Title: Flavobacterium johnsoniae Electron transport protein SCO1/SenC (Fjoh_2416)

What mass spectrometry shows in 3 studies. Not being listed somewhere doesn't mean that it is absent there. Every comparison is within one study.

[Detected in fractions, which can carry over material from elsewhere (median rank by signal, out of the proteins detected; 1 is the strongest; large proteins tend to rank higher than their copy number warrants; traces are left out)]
* cultured cells, membranes: no. 200 of 1700 (2 studies, 160 to 240)
* cultured cells, outer membrane: no. 530 of 1800 (1 study)

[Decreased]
* membranes of Flavobacterium johnsoniae UW101 bamA depletion strain grown in CYE medium | BamA depletion (aTC removed 6 h) vs BamA induced (with aTC) | 4.8x (n=3)